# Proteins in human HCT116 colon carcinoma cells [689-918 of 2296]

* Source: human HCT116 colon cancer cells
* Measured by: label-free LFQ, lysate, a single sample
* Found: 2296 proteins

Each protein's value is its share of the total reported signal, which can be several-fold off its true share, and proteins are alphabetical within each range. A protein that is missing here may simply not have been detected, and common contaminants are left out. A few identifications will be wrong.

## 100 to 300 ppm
symbol	protein_id	protein_name
ACADM	P11310	Medium-chain specific acyl-CoA dehydrogenase, mitochondrial
ACADVL	P49748	Very long-chain specific acyl-CoA dehydrogenase, mitochondrial
ACIN1	Q9UKV3	Apoptotic chromatin condensation inducer in the nucleus
ACP1	P24666	Low molecular weight phosphotyrosine protein phosphatase
ADAR	P55265	Double-stranded RNA-specific adenosine deaminase
ADK	P55263	Adenosine kinase
ADSL	P30566	Adenylosuccinate lyase
ADSS2	P30520	Adenylosuccinate synthetase isozyme 2
AIFM1	O95831	Apoptosis-inducing factor 1, mitochondrial
AIMP1	Q12904	Aminoacyl tRNA synthase complex-interacting multifunctional protein 1
AIMP2	Q13155	Aminoacyl tRNA synthase complex-interacting multifunctional protein 2
AKR1A1	P14550	Aldo-keto reductase family 1 member A1
AKR1B1	P15121	Aldo-keto reductase family 1 member B1
ALDH1B1	P30837	Aldehyde dehydrogenase X, mitochondrial
ALDH9A1	P49189	4-trimethylaminobutyraldehyde dehydrogenase
ANP32E	Q9BTT0	Acidic leucine-rich nuclear phosphoprotein 32 family member E
ANXA7	P20073	Annexin A7
AP2A1	O95782	AP-2 complex subunit alpha-1
APEH	P13798	Acylamino-acid-releasing enzyme
API5	Q9BZZ5	Apoptosis inhibitor 5
ARF5	P84085	ADP-ribosylation factor 5
ARPC3	O15145	Actin-related protein 2/3 complex subunit 3
ARPC4	P59998	Actin-related protein 2/3 complex subunit 4
ATP5F1C	P36542	ATP synthase F(1) complex subunit gamma, mitochondrial
ATP5F1D	P30049	ATP synthase F(1) complex subunit delta, mitochondrial
ATP5PB	P24539	ATP synthase peripheral stalk subunit b, mitochondrial
ATP5PF	P18859	ATP synthase peripheral stalk subunit F6, mitochondrial
ATP6V1A	P38606	V-type proton ATPase catalytic subunit A
ATP6V1B2/ATP6V1B1	P21281	V-type proton ATPase subunit B, brain isoform
ATPAF1	Q5TC12	ATP synthase mitochondrial F1 complex assembly factor 1
BCCIP	Q9P287	BRCA2 and CDKN1A-interacting protein
BCLAF1	Q9NYF8	Bcl-2-associated transcription factor 1
BID	P55957	BH3-interacting domain death agonist
BLVRB	P30043	Flavin reductase (NADPH)
BRIX1	Q8TDN6	Ribosome biogenesis protein BRX1 homolog
CA2	P00918	Carbonic anhydrase 2
CAPG	P40121	Macrophage-capping protein
CAPN1	P07384	Calpain-1 catalytic subunit
CAST	P20810	Calpastatin
CBX5	P45973	Chromobox protein homolog 5
CCDC6	Q16204	Coiled-coil domain-containing protein 6
CD44	P16070	CD44 antigen
CIAPIN1	Q6FI81	Anamorsin
CLUH/PCDHAC2	O75153	Clustered mitochondria protein homolog
CMPK1	P30085	UMP-CMP kinase
CNBP	P62633	CCHC-type zinc finger nucleic acid binding protein
CNDP2	Q96KP4	Cytosolic non-specific dipeptidase
CNN2	Q99439	Calponin-2
COMT	P21964	Catechol O-methyltransferase
COPE	O14579	Coatomer subunit epsilon
CORO1B	Q9BR76	Coronin-1B
CORO1C	Q9ULV4	Coronin-1C
COX5B	P10606	Cytochrome c oxidase subunit 5B, mitochondrial
COX6B1	P14854	Cytochrome c oxidase subunit 6B1
CPSF6	Q16630	Cleavage and polyadenylation specificity factor subunit 6
CSNK2B	P67870	Casein kinase II subunit beta
CTSD	P07339	Cathepsin D
CYC1	P08574	Cytochrome c1, heme protein, mitochondrial
DCTN2	Q13561	Dynactin subunit 2
DCTPP1	Q9H773	dCTP pyrophosphatase 1
DDOST	P39656	Dolichyl-diphosphooligosaccharide--protein glycosyltransferase 48 kDa subunit
DDX42	Q86XP3	ATP-dependent RNA helicase DDX42
DDX46	Q7L014	Probable ATP-dependent RNA helicase DDX46
DDX6	P26196	Probable ATP-dependent RNA helicase DDX6
DEK	P35659	Protein DEK
DNM1L	O00429	Dynamin-1-like protein
DSG2	Q14126	Desmoglein-2
DUT	P33316	Deoxyuridine 5'-triphosphate nucleotidohydrolase, mitochondrial
EBNA1BP2	Q99848	Probable rRNA-processing protein EBP2
ECH1	Q13011	Delta(3,5)-Delta(2,4)-dienoyl-CoA isomerase, mitochondrial
ECHS1	P30084	Enoyl-CoA hydratase, mitochondrial
EFHD2/EFHD1	Q96C19	EF-hand domain-containing protein D2
EHD1	Q9H4M9	EH domain-containing protein 1
EIF1AX/EIF1AY	P47813	Eukaryotic translation initiation factor 1A, X-chromosomal
EIF3G	O75821	Eukaryotic translation initiation factor 3 subunit G
EIF3K	Q9UBQ5	Eukaryotic translation initiation factor 3 subunit K
EIF3M	Q7L2H7	Eukaryotic translation initiation factor 3 subunit M
EIF4E/EIF4E1B	P06730	Eukaryotic translation initiation factor 4E
EIF4G2	P78344	Eukaryotic translation initiation factor 4 gamma 2
ELOB	Q15370	Elongin-B
EMG1	Q92979	Ribosomal RNA small subunit methyltransferase NEP1
EPB41L2	O43491	Band 4.1-like protein 2
ERO1A/ERO1B	Q96HE7	ERO1-like protein alpha
FAM136A	Q96C01	Protein FAM136A
FAM3C	Q92520	Protein FAM3C
FDXR	P22570	NADPH:adrenodoxin oxidoreductase, mitochondrial
FKBP3	Q00688	Peptidyl-prolyl cis-trans isomerase FKBP3
FXR1	P51114	RNA-binding protein FXR1
GGCT	O75223	Gamma-glutamylcyclotransferase
GLOD4	Q9HC38	Glyoxalase domain-containing protein 4
GLS	O94925	Glutaminase kidney isoform, mitochondrial
GNB1/GNB3	P62873	Guanine nucleotide-binding protein G(I)/G(S)/G(T) subunit beta-1
GPD2	P43304	Glycerol-3-phosphate dehydrogenase, mitochondrial
GRB2	P62993	Growth factor receptor-bound protein 2
GRHPR	Q9UBQ7	Glyoxylate reductase/hydroxypyruvate reductase
GRSF1	Q12849	G-rich sequence factor 1
H1-0	P07305	Histone H1.0
HLA-A/HLA-F	P04439	HLA class I histocompatibility antigen, A alpha chain
HNRNPH2	P55795	Heterogeneous nuclear ribonucleoprotein H2
HNRNPUL1	Q9BUJ2	Heterogeneous nuclear ribonucleoprotein U-like protein 1
HNRNPUL2	Q1KMD3	Heterogeneous nuclear ribonucleoprotein U-like protein 2
HSPA4L	O95757	Heat shock 70 kDa protein 4L
HUWE1	Q7Z6Z7	E3 ubiquitin-protein ligase HUWE1
IDH3A	P50213	Isocitrate dehydrogenase [NAD] subunit alpha, mitochondrial
IDI1/IDI2	Q13907	Isopentenyl-diphosphate Delta-isomerase 1
IMPA1	P29218	Inositol monophosphatase 1
IPO4	Q8TEX9	Importin-4
KPNA4	O00629	Importin subunit alpha-3
LGALS3BP	Q08380	Galectin-3-binding protein
LRRC47	Q8N1G4	Leucine-rich repeat-containing protein 47
LRRFIP1	Q32MZ4	Leucine-rich repeat flightless-interacting protein 1
LSM7	Q9UK45	U6 snRNA-associated Sm-like protein LSm7
MAGEA9/MAGEA4/MAGEA10/…	P43362	Melanoma-associated antigen 9
MAGOHB	Q96A72	Protein mago nashi homolog 2
MANF	P55145	Mesencephalic astrocyte-derived neurotrophic factor
MAP2K1	Q02750	Dual specificity mitogen-activated protein kinase kinase 1
MARS1	P56192	Methionine--tRNA ligase, cytoplasmic
MAT2B	Q9NZL9	Methionine adenosyltransferase 2 subunit beta
METAP1	P53582	Methionine aminopeptidase 1
MRTO4	Q9UKD2	mRNA turnover protein 4 homolog
MT-CO2	P00403	Cytochrome c oxidase subunit 2
MYBBP1A	Q9BQG0	Myb-binding protein 1A
MYH10/CCDC170	P35580	Myosin-10
MYL1/MYL3	P05976	Myosin light chain 1/3, skeletal muscle isoform
MYO1C	O00159	Unconventional myosin-Ic
NAA10	P41227	N-alpha-acetyltransferase 10
NANS	Q9NR45	N-acetylneuraminate-9-phosphate synthase
NAT10	Q9H0A0	RNA cytidine acetyltransferase
NDUFA5	Q16718	NADH dehydrogenase [ubiquinone] 1 alpha subcomplex subunit 5
NDUFS1	P28331	NADH-ubiquinone oxidoreductase 75 kDa subunit, mitochondrial
NMD3	Q96D46	60S ribosomal export protein NMD3
NME1	P15531	Nucleoside diphosphate kinase A
NOP2	P46087	28S rRNA (cytosine(4447)-C(5))-methyltransferase
NOP58	Q9Y2X3	Nucleolar protein 58
NSF	P46459	Vesicle-fusing ATPase
NT5DC1	Q5TFE4	5'-nucleotidase domain-containing protein 1
NUDCD1	Q96RS6	NudC domain-containing protein 1
NUDT21	O43809	Cleavage and polyadenylation specificity factor subunit 5
NUP155	O75694	Nuclear pore complex protein Nup155
NUP93	Q8N1F7	Nuclear pore complex protein Nup93
OTUB1	Q96FW1	Ubiquitin thioesterase OTUB1
OXCT1/OXCT2	P55809	Succinyl-CoA:3-ketoacid coenzyme A transferase 1, mitochondrial
PABPC4/PABPC4L	Q13310	Polyadenylate-binding protein 4
PAFAH1B2	P68402	Platelet-activating factor acetylhydrolase IB subunit alpha2
PARP1	P09874	Poly [ADP-ribose] polymerase 1
PBK	Q96KB5	Lymphokine-activated killer T-cell-originated protein kinase
PCMT1	P22061	Protein-L-isoaspartate(D-aspartate) O-methyltransferase
PDHB	P11177	Pyruvate dehydrogenase E1 component subunit beta, mitochondrial
PEPD	P12955	Xaa-Pro dipeptidase
PFDN2	Q9UHV9	Prefoldin subunit 2
PFN2	P35080	Profilin-2
PGAM5	Q96HS1	Serine/threonine-protein phosphatase PGAM5, mitochondrial
PGLS	O95336	6-phosphogluconolactonase
PGM2	Q96G03	Phosphopentomutase
PLS1	Q14651	Plastin-1
PMPCA	Q10713	Mitochondrial-processing peptidase subunit alpha
PPIF	P30405	Peptidyl-prolyl cis-trans isomerase F, mitochondrial
PPP2R2A/PPP2R2B/PPP2R2C	P63151	Serine/threonine-protein phosphatase 2A 55 kDa regulatory subunit B alpha isoform
PRKAR1A	P10644	cAMP-dependent protein kinase type I-alpha regulatory subunit
PRMT5	O14744	Protein arginine N-methyltransferase 5
PSMB3	P49720	Proteasome subunit beta type-3
PSMD5	Q16401	26S proteasome non-ATPase regulatory subunit 5
PSMD8	P48556	26S proteasome non-ATPase regulatory subunit 8
PSPC1	Q8WXF1	Paraspeckle component 1
RAB10	P61026	Ras-related protein Rab-10
RAB6A	P20340	Ras-related protein Rab-6A
RANBP2/RGPD3/RGPD4/…	P49792	E3 SUMO-protein ligase RanBP2
RBBP7	Q16576	Histone-binding protein RBBP7
RBM3	P98179	RNA-binding protein 3
RBM39/RBM23	Q14498	RNA-binding protein 39
RCN1	Q15293	Reticulocalbin-1
REXO2	Q9Y3B8	Oligoribonuclease, mitochondrial
RPA2	P15927	Replication protein A 32 kDa subunit
RRM1	P23921	Ribonucleoside-diphosphate reductase large subunit
RRP12	Q5JTH9	RRP12-like protein
RRS1	Q15050	Ribosome biogenesis regulatory protein homolog
RTRAF	Q9Y224	RNA transcription, translation and transport factor protein
S100A10	P60903	Protein S100-A10
S100A13	Q99584	Protein S100-A13
S100A16	Q96FQ6	Protein S100-A16
S100A4	P26447	Protein S100-A4
SAR1A	Q9NR31	Small COPII coat GTPase SAR1A
SARNP	P82979	SAP domain-containing ribonucleoprotein
SARS1	P49591	Serine--tRNA ligase, cytoplasmic
SART3	Q15020	Spliceosome associated factor 3, U4/U6 recycling protein
SCRN1	Q12765	Secernin-1
SDHB	P21912	Succinate dehydrogenase [ubiquinone] iron-sulfur subunit, mitochondrial
SERPINB6	P35237	Serpin B6
SGTA	O43765	Small glutamine-rich tetratricopeptide repeat-containing protein alpha
SH3BGRL3	Q9H299	SH3 domain-binding glutamic acid-rich-like protein 3
SLC2A1	P11166	Solute carrier family 2, facilitated glucose transporter member 1
SLIRP	Q9GZT3	SRA stem-loop-interacting RNA-binding protein, mitochondrial
SMC3	Q9UQE7	Structural maintenance of chromosomes protein 3
SMS	P52788	Spermine synthase
SNRPA1	P09661	U2 small nuclear ribonucleoprotein A'
SNRPC	P09234	U1 small nuclear ribonucleoprotein C
SNRPG/SNRPGP15	P62308	Small nuclear ribonucleoprotein G
SPR	P35270	Sepiapterin reductase
SRI	P30626	Sorcin
SRRT	Q9BXP5	Serrate RNA effector molecule homolog
SRSF9	Q13242	Serine/arginine-rich splicing factor 9
STAT1	P42224	Signal transducer and activator of transcription 1-alpha/beta
TCEA1/TCEA2	P23193	Transcription elongation factor A protein 1
TCOF1	Q13428	Treacle protein
TIMM44	O43615	Mitochondrial import inner membrane translocase subunit TIM44
TJP1	Q07157	Tight junction protein 1
TOMM22	Q9NS69	Mitochondrial import receptor subunit TOM22 homolog
TOMM34	Q15785	Mitochondrial import receptor subunit TOM34
TOMM40	O96008	Mitochondrial import receptor subunit TOM40 homolog
TPD52	P55327	Tumor protein D52
TPM2	P07951	Tropomyosin beta chain
TRIM25	Q14258	E3 ubiquitin/ISG15 ligase TRIM25
TUBA1A/TUBA3D/TUBA3C/…	Q71U36	Tubulin alpha-1A chain
TWF1	Q12792	Twinfilin-1
TXNDC17	Q9BRA2	Thioredoxin domain-containing protein 17
UBA2	Q9UBT2	SUMO-activating enzyme subunit 2
UBE2I	P63279	SUMO-conjugating enzyme UBC9
UBE2K	P61086	Ubiquitin-conjugating enzyme E2 K
UBE2M	P61081	NEDD8-conjugating enzyme Ubc12
UBQLN1	Q9UMX0	Ubiquilin-1
UNC45A	Q9H3U1	Protein unc-45 homolog A
UPF1	Q92900	Regulator of nonsense transcripts 1
UQCRFS1/UQCRFS1P1	P47985	Cytochrome b-c1 complex subunit Rieske, mitochondrial
UQCRH/UQCRHL	P07919	Cytochrome b-c1 complex subunit 6, mitochondrial
USP7	Q93009	Ubiquitin carboxyl-terminal hydrolase 7
VAT1	Q99536	Synaptic vesicle membrane protein VAT-1 homolog
VBP1	P61758	Prefoldin subunit 3
WDR12	Q9GZL7	Ribosome biogenesis protein WDR12
XRN2	Q9H0D6	5'-3' exoribonuclease 2
YBX3	P16989	Y-box-binding protein 3